**PDE6B – Rod cGMP-specific 3',5'-cyclic phosphodiesterase subunit beta, Bos taurus [P23439]**

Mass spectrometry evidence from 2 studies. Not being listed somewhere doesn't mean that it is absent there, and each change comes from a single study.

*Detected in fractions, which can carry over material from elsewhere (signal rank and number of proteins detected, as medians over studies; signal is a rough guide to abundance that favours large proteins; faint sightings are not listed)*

  retinal rod outer segment discs, soluble fraction	no. 5 of 140 (1 study)
  rod outer segments, membranes	no. 110 of 2900 (1 study)
  retinal rod outer segment discs, membranes	no. 90 of 380 (1 study)